== Xenopus tropicalis aco2, Aconitate hydratase, mitochondrial ==

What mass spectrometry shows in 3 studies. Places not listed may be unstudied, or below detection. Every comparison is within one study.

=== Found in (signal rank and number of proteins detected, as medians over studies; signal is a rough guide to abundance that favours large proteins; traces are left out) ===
• embryo  no. 37 of 1900 (1 study)
• toe tip  no. 160 of 2300 (1 study)
• stratum corneum  no. 67 of 290 (1 study)
• toe tip with claw  no. 210 of 2100 (1 study)
• back skin  no. 240 of 2100 (1 study)